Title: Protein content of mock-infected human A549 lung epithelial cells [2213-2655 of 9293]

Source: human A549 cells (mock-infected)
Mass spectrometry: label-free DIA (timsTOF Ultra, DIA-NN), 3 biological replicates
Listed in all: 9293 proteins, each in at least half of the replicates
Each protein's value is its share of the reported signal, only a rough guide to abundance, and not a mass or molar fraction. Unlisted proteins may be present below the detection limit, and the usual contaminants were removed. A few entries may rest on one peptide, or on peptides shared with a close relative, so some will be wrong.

SGPL1 Sphingosine-1-phosphate lyase 1  71 ppm
CD59 CD59 glycoprotein  71 ppm
ALDH6A1 Methylmalonate-semialdehyde/malonate-semialdehyde dehydrogenase [acylating], mitochondrial  71 ppm
OGA Protein O-GlcNAcase  71 ppm
LARP4 La-related protein 4  71 ppm
MICU2 Calcium uptake protein 2, mitochondrial  71 ppm
NDUFAF3 NADH dehydrogenase [ubiquinone] 1 alpha subcomplex assembly factor 3  71 ppm
DHRS3 Short-chain dehydrogenase/reductase 3  71 ppm
PMVK Phosphomevalonate kinase  70 ppm
POLE3 DNA polymerase epsilon subunit 3  70 ppm
DNAJB6 DnaJ homolog subfamily B member 6  70 ppm
PRKRA Interferon-inducible double-stranded RNA-dependent protein kinase activator A  70 ppm
MAPK14 Mitogen-activated protein kinase 14  70 ppm
SIPA1L3 Signal-induced proliferation-associated 1-like protein 3  70 ppm
IMP3 U3 small nucleolar ribonucleoprotein protein IMP3  70 ppm
MRM3 rRNA methyltransferase 3, mitochondrial  70 ppm
ADSL Adenylosuccinate lyase  70 ppm
GALNT1 Polypeptide N-acetylgalactosaminyltransferase 1  70 ppm
DCTN4 Dynactin subunit 4  70 ppm
TRMT5 tRNA (guanine(37)-N(1))-methyltransferase  70 ppm
BYSL Bystin  70 ppm
CD2BP2 CD2 antigen cytoplasmic tail-binding protein 2  70 ppm
LSM8 U6 snRNA-associated Sm-like protein LSm8  70 ppm
DPY30 Protein dpy-30 homolog  70 ppm
ACTR1B Beta-centractin  70 ppm
PRPF4 U4/U6 small nuclear ribonucleoprotein Prp4  70 ppm
MRPS31 Small ribosomal subunit protein mS31  70 ppm
NFS1 Cysteine desulfurase  70 ppm
LIG3 DNA ligase 3  70 ppm
DUSP23 Dual specificity protein phosphatase 23  69 ppm
FADS1 Acyl-CoA (8-3)-desaturase  69 ppm
PCCA Propionyl-CoA carboxylase alpha chain, mitochondrial  69 ppm
PFKFB3 6-phosphofructo-2-kinase/fructose-2,6-bisphosphatase 3  69 ppm
ERBIN Erbin  69 ppm
FNTA Protein farnesyltransferase/geranylgeranyltransferase type-1 subunit alpha  69 ppm
VPS4A Vacuolar protein sorting-associated protein 4A  69 ppm
GDAP1 Ganglioside-induced differentiation-associated protein 1  69 ppm
ECPAS Proteasome adapter and scaffold protein ECM29  69 ppm
ERCC6L DNA excision repair protein ERCC-6-like  69 ppm
MOGS Mannosyl-oligosaccharide glucosidase  69 ppm
MRPS35 Small ribosomal subunit protein mS35  69 ppm
PLOD3 Multifunctional procollagen lysine hydroxylase and glycosyltransferase LH3  69 ppm
ITGB4 Integrin beta-4  69 ppm
CNOT9 CCR4-NOT transcription complex subunit 9  69 ppm
IPO9 Importin-9  68 ppm
S100P Protein S100-P  68 ppm
RCL1 RNA 3'-terminal phosphate cyclase-like protein  68 ppm
TIMM8A Mitochondrial import inner membrane translocase subunit Tim8 A  68 ppm
UFL1 E3 UFM1-protein ligase 1  68 ppm
TRNT1 CCA tRNA nucleotidyltransferase 1, mitochondrial  68 ppm
ATP6AP2 Renin receptor  68 ppm
NCOA5 Nuclear receptor coactivator 5  68 ppm
JAGN1 Protein jagunal homolog 1  68 ppm
TOM1L2 TOM1-like protein 2  68 ppm
WDR45 WD repeat domain phosphoinositide-interacting protein 4  68 ppm
DCAF7 DDB1- and CUL4-associated factor 7  68 ppm
MRPL3 Large ribosomal subunit protein uL3m  68 ppm
DYNC1LI1 Cytoplasmic dynein 1 light intermediate chain 1  68 ppm
AAR2 Protein AAR2 homolog  68 ppm
LIN7C Protein lin-7 homolog C  68 ppm
POLR2A DNA-directed RNA polymerase II subunit RPB1  68 ppm
ACAD9 Complex I assembly factor ACAD9, mitochondrial  68 ppm
SERPINB9 Serpin B9  68 ppm
SETX Probable helicase senataxin  68 ppm
ACTR10 Actin-related protein 10  68 ppm
AKT2 RAC-beta serine/threonine-protein kinase  68 ppm
INA Alpha-internexin  68 ppm
ACSF2 Medium-chain acyl-CoA ligase ACSF2, mitochondrial  67 ppm
CELF1 CUGBP Elav-like family member 1  67 ppm
PWP1 Periodic tryptophan protein 1 homolog  67 ppm
AKR1C1 Aldo-keto reductase family 1 member C1  67 ppm
SMARCA2 SWI/SNF-related matrix-associated actin-dependent regulator of chromatin subfamily A member 2  67 ppm
MRPL45 Large ribosomal subunit protein mL45  67 ppm
DNAJC11 DnaJ homolog subfamily C member 11  67 ppm
POLR2B DNA-directed RNA polymerase II subunit RPB2  67 ppm
NEK9 Serine/threonine-protein kinase Nek9  67 ppm
PRP4K Serine/threonine-protein kinase PRP4 homolog  67 ppm
NT5E 5'-nucleotidase  67 ppm
HTT Huntingtin  67 ppm
NACC1 Nucleus accumbens-associated protein 1  67 ppm
ATP6V1F V-type proton ATPase subunit F  67 ppm
CBR3 Carbonyl reductase [NADPH] 3  67 ppm
ARHGAP18 Rho GTPase-activating protein 18  67 ppm
WDR5 WD repeat-containing protein 5  67 ppm
AP3S1 AP-3 complex subunit sigma-1  67 ppm
UQCRQ Cytochrome b-c1 complex subunit 8  67 ppm
CAB39 Calcium-binding protein 39  67 ppm
NIFK MKI67 FHA domain-interacting nucleolar phosphoprotein  67 ppm
RBM10 RNA-binding protein 10  67 ppm
PPAT Amidophosphoribosyltransferase  67 ppm
CHERP Calcium homeostasis endoplasmic reticulum protein  67 ppm
AUP1 Lipid droplet-regulating VLDL assembly factor AUP1  66 ppm
PACS1 Phosphofurin acidic cluster sorting protein 1  66 ppm
SCO1 Protein SCO1 homolog, mitochondrial  66 ppm
THUMPD3 tRNA (guanine(6)-N(2))-methyltransferase THUMP3  66 ppm
CASP3 Caspase-3  66 ppm
SHPRH E3 ubiquitin-protein ligase SHPRH  66 ppm
ALDH16A1 Aldehyde dehydrogenase family 16 member A1  66 ppm
CTR9 RNA polymerase-associated protein CTR9 homolog  66 ppm
TIMM17B Mitochondrial import inner membrane translocase subunit Tim17-B  66 ppm
XPO5 Exportin-5  66 ppm
MYO6 Unconventional myosin-VI  66 ppm
SLC25A22 Mitochondrial glutamate carrier 1  66 ppm
TTLL12 Tubulin--tyrosine ligase-like protein 12  66 ppm
NUP107 Nuclear pore complex protein Nup107  66 ppm
ACSL1 Long-chain-fatty-acid--CoA ligase 1  66 ppm
MAP1LC3A Microtubule-associated protein 1 light chain 3 alpha  66 ppm
MTCH1 Mitochondrial carrier homolog 1  66 ppm
MRPS27 Small ribosomal subunit protein mS27  66 ppm
CLPTM1L Lipid scramblase CLPTM1L  66 ppm
PTRH2 Peptidyl-tRNA hydrolase 2, mitochondrial  66 ppm
NOL10 Nucleolar protein 10  65 ppm
ESYT2 Extended synaptotagmin-2  65 ppm
LAMTOR3 Ragulator complex protein LAMTOR3  65 ppm
TFB2M Dimethyladenosine transferase 2, mitochondrial  65 ppm
MTHFD2 Bifunctional methylenetetrahydrofolate dehydrogenase/cyclohydrolase, mitochondrial  65 ppm
GPRC5C G-protein coupled receptor family C group 5 member C  65 ppm
PDS5B Sister chromatid cohesion protein PDS5 homolog B  65 ppm
IQGAP2 Ras GTPase-activating-like protein IQGAP2  65 ppm
DENND4C DENN domain-containing protein 4C  65 ppm
TRIQK Triple QxxK/R motif-containing protein  65 ppm
DOCK5 Dedicator of cytokinesis protein 5  65 ppm
TAOK1 Serine/threonine-protein kinase TAO1  65 ppm
TBC1D15 TBC1 domain family member 15  65 ppm
NAA35 N-alpha-acetyltransferase 35, NatC auxiliary subunit  65 ppm
RAD21 Double-strand-break repair protein rad21 homolog  65 ppm
NDUFA3 NADH dehydrogenase [ubiquinone] 1 alpha subcomplex subunit 3  65 ppm
DFFA DNA fragmentation factor subunit alpha  65 ppm
ADK Adenosine kinase  65 ppm
DHRS4 Dehydrogenase/reductase SDR family member 4  65 ppm
TBL2 Transducin beta-like protein 2  65 ppm
ANXA10 Annexin A10  65 ppm
MRPL9 Large ribosomal subunit protein bL9m  65 ppm
CHD1 Chromodomain-helicase-DNA-binding protein 1  65 ppm
BPTF Nucleosome-remodeling factor subunit BPTF  65 ppm
TMTC3 Protein O-mannosyl-transferase TMTC3  65 ppm
CTBP1 C-terminal-binding protein 1  64 ppm
PRRC2C Protein PRRC2C  64 ppm
AKAP13 A-kinase anchor protein 13  64 ppm
EPS15L1 Epidermal growth factor receptor substrate 15-like 1  64 ppm
SH3BGRL3 SH3 domain-binding glutamic acid-rich-like protein 3  64 ppm
CTPS2 CTP synthase 2  64 ppm
RAB8B Ras-related protein Rab-8B  64 ppm
UBE2R2 Ubiquitin-conjugating enzyme E2 R2  64 ppm
NEMF Ribosome quality control complex subunit NEMF  64 ppm
NPEPL1 Probable aminopeptidase NPEPL1  64 ppm
SLTM SAFB-like transcription modulator  64 ppm
LAS1L Ribosomal biogenesis protein LAS1L  64 ppm
MAP4K5 Mitogen-activated protein kinase kinase kinase kinase 5  64 ppm
WASHC4 WASH complex subunit 4  64 ppm
TBL3 Transducin beta-like protein 3  64 ppm
CYB5R1 NADH-cytochrome b5 reductase 1  64 ppm
MTHFS 5-formyltetrahydrofolate cyclo-ligase  64 ppm
FDFT1 Squalene synthase  64 ppm
SLC35A4 SLC35A4 upstream open reading frame protein  64 ppm
MPDU1 Mannose-P-dolichol utilization defect 1 protein  64 ppm
NME3 Nucleoside diphosphate kinase 3  64 ppm
DPYSL5 Dihydropyrimidinase-related protein 5  64 ppm
WASH3P/WASH2P Putative WAS protein family homolog 3  64 ppm
ALG2 Alpha-1,3/1,6-mannosyltransferase ALG2  64 ppm
RBM22 Pre-mRNA-splicing factor RBM22  64 ppm
PFN3 Profilin-3  64 ppm
PAPOLA Poly(A) polymerase alpha  64 ppm
THOP1 Thimet oligopeptidase  64 ppm
GNAQ Guanine nucleotide-binding protein G(q) subunit alpha  63 ppm
SRXN1 Sulfiredoxin-1  63 ppm
ATRX Transcriptional regulator ATRX  63 ppm
ASCC3 Activating signal cointegrator 1 complex subunit 3  63 ppm
CRYL1 Lambda-crystallin homolog  63 ppm
ATP7A Copper-transporting ATPase 1  63 ppm
ATAD3A ATPase family AAA domain-containing protein 3A  63 ppm
CSNK1A1 Casein kinase I isoform alpha  63 ppm
NDUFS4 NADH dehydrogenase [ubiquinone] iron-sulfur protein 4, mitochondrial  63 ppm
DTD1 D-aminoacyl-tRNA deacylase 1  63 ppm
BAZ1B Tyrosine-protein kinase BAZ1B  63 ppm
TACO1 Translational activator of cytochrome c oxidase 1  63 ppm
EMC10 ER membrane protein complex subunit 10  63 ppm
LLPH Protein LLP homolog  63 ppm
SYMPK Symplekin  63 ppm
NKRF NF-kappa-B-repressing factor  63 ppm
DHX36 ATP-dependent DNA/RNA helicase DHX36  63 ppm
SAMHD1 Deoxynucleoside triphosphate triphosphohydrolase SAMHD1  62 ppm
DDRGK1 DDRGK domain-containing protein 1  62 ppm
CPSF2 Cleavage and polyadenylation specificity factor subunit 2  62 ppm
NCAPH Condensin complex subunit 2  62 ppm
MRPL41 Large ribosomal subunit protein mL41  62 ppm
URM1 Ubiquitin-related modifier 1  62 ppm
NXF1 Nuclear RNA export factor 1  62 ppm
RAB5B Ras-related protein Rab-5B  62 ppm
SNX7 Sorting nexin-7  62 ppm
VRK1 Serine/threonine-protein kinase VRK1  62 ppm
PAFAH1B3 Platelet-activating factor acetylhydrolase IB subunit alpha1  62 ppm
USP8 Ubiquitin carboxyl-terminal hydrolase 8  62 ppm
GLYR1 Cytokine-like nuclear factor N-PAC  62 ppm
DDAH1 N(G),N(G)-dimethylarginine dimethylaminohydrolase 1  62 ppm
STUB1 E3 ubiquitin-protein ligase CHIP  62 ppm
IRGQ Immunity-related GTPase family Q protein  62 ppm
BRI3BP BRI3-binding protein  62 ppm
STX4 Syntaxin-4  62 ppm
WASHC5 WASH complex subunit 5  62 ppm
PWP2 Periodic tryptophan protein 2 homolog  62 ppm
GSDME Gasdermin-E  62 ppm
CDC73 Parafibromin  62 ppm
KIFBP KIF-binding protein  62 ppm
IPO8 Importin-8  62 ppm
WDR36 WD repeat-containing protein 36  62 ppm
SPTBN2 Spectrin beta chain, non-erythrocytic 2  62 ppm
PYCR2 Pyrroline-5-carboxylate reductase 2  62 ppm
GAMT Guanidinoacetate N-methyltransferase  62 ppm
LAMTOR2 Ragulator complex protein LAMTOR2  62 ppm
CUTC Copper homeostasis protein cutC homolog  62 ppm
MRPL39 Large ribosomal subunit protein mL39  61 ppm
BACC1 BPTF-associated chromatin complex component 1  61 ppm
MRPL17 Large ribosomal subunit protein bL17m  61 ppm
PPP1R2 Protein phosphatase inhibitor 2  61 ppm
NDRG3 Protein NDRG3  61 ppm
LMO7 LIM domain only protein 7  61 ppm
ABHD12 Lysophosphatidylserine lipase ABHD12  61 ppm
SUMO3 Small ubiquitin-related modifier 3  61 ppm
DDB2 DNA damage-binding protein 2  61 ppm
MAPK3 Mitogen-activated protein kinase 3  61 ppm
DDX56 Probable ATP-dependent RNA helicase DDX56  61 ppm
MAP2K3 Dual specificity mitogen-activated protein kinase kinase 3  61 ppm
EML2 Echinoderm microtubule-associated protein-like 2  61 ppm
EXOSC8 Exosome complex component RRP43  61 ppm
EI24 Etoposide-induced protein 2.4 homolog  61 ppm
NOL6 Nucleolar protein 6  61 ppm
OGT UDP-N-acetylglucosamine--peptide N-acetylglucosaminyltransferase 110 kDa subunit  61 ppm
SPAG5 Sperm-associated antigen 5  61 ppm
SUPT6H Transcription elongation factor SPT6  61 ppm
STX8 Syntaxin-8  61 ppm
NIF3L1 NIF3-like protein 1  61 ppm
EMG1 Ribosomal RNA small subunit methyltransferase NEP1  61 ppm
PTPN6 Tyrosine-protein phosphatase non-receptor type 6  61 ppm
APPL2 DCC-interacting protein 13-beta  61 ppm
PUM1 Pumilio homolog 1  61 ppm
MICAL2 [F-actin]-monooxygenase MICAL2  61 ppm
SH3GL1 Endophilin-A2  61 ppm
UTP14A U3 small nucleolar RNA-associated protein 14 homolog A  61 ppm
EXOC8 Exocyst complex component 8  61 ppm
WASL Actin nucleation-promoting factor WASL  61 ppm
DPM3 Dolichol-phosphate mannosyltransferase subunit 3  61 ppm
BIN3 Bridging integrator 3  61 ppm
TMEM214 Transmembrane protein 214  61 ppm
YIPF3 Protein YIPF3  61 ppm
ATR Serine/threonine-protein kinase ATR  61 ppm
AFG3L2 Mitochondrial inner membrane m-AAA protease component AFG3L2  61 ppm
ACAA1 3-ketoacyl-CoA thiolase, peroxisomal  61 ppm
UTP3 Something about silencing protein 10  61 ppm
PURA Transcriptional activator protein Pur-alpha  61 ppm
ATG3 Ubiquitin-like-conjugating enzyme ATG3  61 ppm
EIF2B5 Translation initiation factor eIF2B subunit epsilon  61 ppm
HEBP1 Heme-binding protein 1  61 ppm
CYP51A1 Lanosterol 14-alpha demethylase  60 ppm
HBS1L HBS1-like protein  60 ppm
VPS72 Vacuolar protein sorting-associated protein 72 homolog  60 ppm
ERI3 ERI1 exoribonuclease 3  60 ppm
TTC14 Tetratricopeptide repeat protein 14  60 ppm
CHTOP Chromatin target of PRMT1 protein  60 ppm
SLX4 Structure-specific endonuclease subunit SLX4  60 ppm
SCRIB Protein scribble homolog  60 ppm
PIH1D1 PIH1 domain-containing protein 1  60 ppm
UTP20 Small subunit processome component 20 homolog  60 ppm
EHBP1L1 EH domain-binding protein 1-like protein 1  60 ppm
KIF13B Kinesin-like protein KIF13B  60 ppm
ADH6 Alcohol dehydrogenase 6  60 ppm
AATF Protein AATF  60 ppm
CPT2 Carnitine O-palmitoyltransferase 2, mitochondrial  60 ppm
ELMOD2 ELMO domain-containing protein 2  60 ppm
ATP5MJ ATP synthase F(0) complex subunit j, mitochondrial  60 ppm
CEBPZ CCAAT/enhancer-binding protein zeta  60 ppm
SMC6 Structural maintenance of chromosomes protein 6  60 ppm
PPP1R9B Neurabin-2  60 ppm
AAAS Aladin  60 ppm
GMPPA Mannose-1-phosphate guanylyltransferase regulatory subunit alpha  60 ppm
GTF2E1 General transcription factor IIE subunit 1  60 ppm
BDH2 Dehydrogenase/reductase SDR family member 6  60 ppm
AKAP12 A-kinase anchor protein 12  60 ppm
PRPF38A Pre-mRNA-splicing factor 38A  60 ppm
TOLLIP Toll-interacting protein  60 ppm
DNAJC13 DnaJ homolog subfamily C member 13  59 ppm
NAA25 N-alpha-acetyltransferase 25, NatB auxiliary subunit  59 ppm
HECTD1 E3 ubiquitin-protein ligase HECTD1  59 ppm
SPAG7 Sperm-associated antigen 7  59 ppm
ERGIC3 Endoplasmic reticulum-Golgi intermediate compartment protein 3  59 ppm
ARFGEF2 Brefeldin A-inhibited guanine nucleotide-exchange protein 2  59 ppm
CCDC88A Girdin  59 ppm
MCCC1 Methylcrotonoyl-CoA carboxylase subunit alpha, mitochondrial  59 ppm
DDX54 ATP-dependent RNA helicase DDX54  59 ppm
DBT Lipoamide acyltransferase component of branched-chain alpha-keto acid dehydrogenase complex, mitochondrial  59 ppm
MLF2 Myeloid leukemia factor 2  59 ppm
ISOC1 Isochorismatase domain-containing protein 1  59 ppm
PTTG1IP Pituitary tumor-transforming gene 1 protein-interacting protein  59 ppm
GNA11 Guanine nucleotide-binding protein subunit alpha-11  59 ppm
CDK11B Cyclin-dependent kinase 11B  59 ppm
UACA Uveal autoantigen with coiled-coil domains and ankyrin repeats  59 ppm
ARPC1A Actin-related protein 2/3 complex subunit 1A  59 ppm
FANCD2 Fanconi anemia group D2 protein  59 ppm
MORF4L1 Mortality factor 4-like protein 1  59 ppm
CCDC144BP Putative coiled-coil domain-containing protein 144B  59 ppm
MRPS10 Small ribosomal subunit protein uS10m  59 ppm
TMEM263 Transmembrane protein 263  59 ppm
FKBP8 Peptidyl-prolyl cis-trans isomerase FKBP8  59 ppm
LUC7L Putative RNA-binding protein Luc7-like 1  59 ppm
IK Protein Red  59 ppm
PALS1 Protein PALS1  59 ppm
CSNK2B Casein kinase II subunit beta  59 ppm
RPIA Ribose-5-phosphate isomerase  59 ppm
UBE2O (E3-independent) E2 ubiquitin-conjugating enzyme  58 ppm
HDHD5 Haloacid dehalogenase-like hydrolase domain-containing 5  58 ppm
THG1L Probable tRNA(His) guanylyltransferase  58 ppm
GAK Cyclin-G-associated kinase  58 ppm
COMMD4 COMM domain-containing protein 4  58 ppm
EIF4A2 Eukaryotic initiation factor 4A-II  58 ppm
CDH2 Cadherin-2  58 ppm
PPIL3 Peptidyl-prolyl cis-trans isomerase-like 3  58 ppm
CEP120 Centrosomal protein of 120 kDa  58 ppm
NCLN BOS complex subunit NCLN  58 ppm
ORMDL2 ORM1-like protein 2  58 ppm
F11R Junctional adhesion molecule A  58 ppm
RHOT1 Mitochondrial Rho GTPase 1  58 ppm
EXOSC4 Exosome complex component RRP41  58 ppm
CASK Peripheral plasma membrane protein CASK  58 ppm
OPA1 Dynamin-like GTPase OPA1, mitochondrial  58 ppm
RUFY2 RUN and FYVE domain-containing protein 2  58 ppm
NEU1 Sialidase-1  58 ppm
DAPK1 Death-associated protein kinase 1  58 ppm
MIA2 Melanoma inhibitory activity protein 2  58 ppm
LSS Lanosterol synthase  58 ppm
WNK1 Serine/threonine-protein kinase WNK1  58 ppm
CWC15 Spliceosome-associated protein CWC15 homolog  58 ppm
TRIR Telomerase RNA component interacting RNase  58 ppm
MRPL47 Large ribosomal subunit protein uL29m  58 ppm
OSGEP tRNA N6-adenosine threonylcarbamoyltransferase  58 ppm
PELP1 Proline-, glutamic acid- and leucine-rich protein 1  58 ppm
GM2A Ganglioside GM2 activator  58 ppm
CCDC127 Coiled-coil domain-containing protein 127  58 ppm
YTHDC1 YTH domain-containing protein 1  58 ppm
ATP2B2 Plasma membrane calcium-transporting ATPase 2  58 ppm
RPRD2 Regulation of nuclear pre-mRNA domain-containing protein 2  58 ppm
RELA Transcription factor p65  57 ppm
EIPR1 EARP and GARP complex-interacting protein 1  57 ppm
EHD4 EH domain-containing protein 4  57 ppm
UGGT2 UDP-glucose:glycoprotein glucosyltransferase 2  57 ppm
CDK2 Cyclin-dependent kinase 2  57 ppm
C11orf54 Ester hydrolase C11orf54  57 ppm
AASDHPPT L-aminoadipate-semialdehyde dehydrogenase-phosphopantetheinyl transferase  57 ppm
PALS2 Protein PALS2  57 ppm
GRAMD1C Protein Aster-C  57 ppm
PVR Poliovirus receptor  57 ppm
WDHD1 WD repeat and HMG-box DNA-binding protein 1  57 ppm
RHPN2 Rhophilin-2  57 ppm
DNTTIP2 Deoxynucleotidyltransferase terminal-interacting protein 2  57 ppm
MTOR Serine/threonine-protein kinase mTOR  57 ppm
NCOA7 Nuclear receptor coactivator 7  57 ppm
TMED3 Transmembrane emp24 domain-containing protein 3  57 ppm
SCAF11 Protein SCAF11  57 ppm
SEC16A Protein transport protein Sec16A  57 ppm
PNO1 RNA-binding protein PNO1  57 ppm
STX6 Syntaxin-6  57 ppm
GALK2 N-acetylgalactosamine kinase  57 ppm
FAM114A2 Protein FAM114A2  57 ppm
FERMT2 Fermitin family homolog 2  57 ppm
MRPL4 Large ribosomal subunit protein uL4m  57 ppm
TMT1B Thiol S-methyltransferase TMT1B  57 ppm
ALG5 Dolichyl-phosphate beta-glucosyltransferase  57 ppm
NUP160 Nuclear pore complex protein Nup160  57 ppm
HMBS Porphobilinogen deaminase  57 ppm
STRBP Spermatid perinuclear RNA-binding protein  57 ppm
ANKHD1 Ankyrin repeat and KH domain-containing protein 1  56 ppm
ARID1A AT-rich interactive domain-containing protein 1A  56 ppm
PCK2 Phosphoenolpyruvate carboxykinase [GTP], mitochondrial  56 ppm
IWS1 Protein IWS1 homolog  56 ppm
DTWD2 tRNA-uridine aminocarboxypropyltransferase 2  56 ppm
CUL2 Cullin-2  56 ppm
PTPN23 Tyrosine-protein phosphatase non-receptor type 23  56 ppm
ELMO2 Engulfment and cell motility protein 2  56 ppm
ARIH1 E3 ubiquitin-protein ligase ARIH1  56 ppm
KDM1A Lysine-specific histone demethylase 1A  56 ppm
PLXNB2 Plexin-B2  56 ppm
AVL9 Late secretory pathway protein AVL9 homolog  56 ppm
DAZAP1 DAZ-associated protein 1  56 ppm
KRR1 KRR1 small subunit processome component homolog  56 ppm
DNPEP Aspartyl aminopeptidase  56 ppm
DECR2 Peroxisomal 2,4-dienoyl-CoA reductase [(3E)-enoyl-CoA-producing]  56 ppm
VPS25 Vacuolar protein-sorting-associated protein 25  56 ppm
DR1 Protein Dr1  56 ppm
ERI1 3'-5' exoribonuclease 1  56 ppm
CPSF1 Cleavage and polyadenylation specificity factor subunit 1  56 ppm
CADM1 Cell adhesion molecule 1  56 ppm
DCTN5 Dynactin subunit 5  56 ppm
LNPEP Leucyl-cystinyl aminopeptidase  56 ppm
NRP1 Neuropilin-1  56 ppm
WDR3 WD repeat-containing protein 3  56 ppm
PON3 Serum paraoxonase/lactonase 3  56 ppm
SNTB2 Beta-2-syntrophin  56 ppm
UTP4 U3 small nucleolar RNA-associated protein 4 homolog  56 ppm
SNAP23 Synaptosomal-associated protein 23  56 ppm
ATP6V0A1 V-type proton ATPase 116 kDa subunit a 1  56 ppm
LYPLAL1 Lysophospholipase-like protein 1  56 ppm
SPTLC1 Serine palmitoyltransferase 1  56 ppm
BET1 BET1 homolog  56 ppm
BRK1 Protein BRICK1  56 ppm
STAM Signal transducing adapter molecule 1  56 ppm
NADK2 NAD kinase 2, mitochondrial  55 ppm
CCS Copper chaperone for superoxide dismutase  55 ppm
MMUT Methylmalonyl-CoA mutase, mitochondrial  55 ppm
GOLIM4 Golgi integral membrane protein 4  55 ppm
AAMDC Mth938 domain-containing protein  55 ppm
NIPSNAP3A Protein NipSnap homolog 3A  55 ppm
CUL4A Cullin-4A  55 ppm
PGM3 Phosphoacetylglucosamine mutase  55 ppm
TMCO1 Calcium load-activated calcium channel  55 ppm
PIK3R1 Phosphatidylinositol 3-kinase regulatory subunit alpha  55 ppm
LCLAT1 Lysocardiolipin acyltransferase 1  55 ppm
ZNF638 Zinc finger protein 638  55 ppm
PRKAR1B cAMP-dependent protein kinase type I-beta regulatory subunit  55 ppm
NXN Nucleoredoxin  55 ppm
ALDH3B1 Aldehyde dehydrogenase family 3 member B1  55 ppm
QRICH1 Transcriptional regulator QRICH1  55 ppm
CERT1 Ceramide transfer protein  55 ppm
WASF2 Actin-binding protein WASF2  55 ppm
PLRG1 Pleiotropic regulator 1  55 ppm
POLR1E DNA-directed RNA polymerase I subunit RPA49  55 ppm
ITPK1 Inositol-tetrakisphosphate 1-kinase  55 ppm
ITGB3 Integrin beta-3  55 ppm
EMC7 Endoplasmic reticulum membrane protein complex subunit 7  55 ppm
LRWD1 Leucine-rich repeat and WD repeat-containing protein 1  55 ppm
HEATR1 HEAT repeat-containing protein 1  55 ppm
MRPL13 Large ribosomal subunit protein uL13m  55 ppm
LZIC Protein LZIC  55 ppm
TIMM9 Mitochondrial import inner membrane translocase subunit Tim9  55 ppm
PDE12 2',5'-phosphodiesterase 12  55 ppm
RPL36AL Ribosomal protein eL42-like  54 ppm
NDUFAF7 Protein arginine methyltransferase NDUFAF7, mitochondrial  54 ppm
YTHDF1 YTH domain-containing family protein 1  54 ppm
GCNT3 Beta-1,3-galactosyl-O-glycosyl-glycoprotein beta-1,6-N-acetylglucosaminyltransferase 3  54 ppm
GOLPH3 Golgi phosphoprotein 3  54 ppm
MAD2L2 Mitotic spindle assembly checkpoint protein MAD2B  54 ppm
CENPV Centromere protein V  54 ppm
LIG1 DNA ligase 1  54 ppm
DPP7 Dipeptidyl peptidase 2  54 ppm
TMX3 Protein disulfide-isomerase TMX3  54 ppm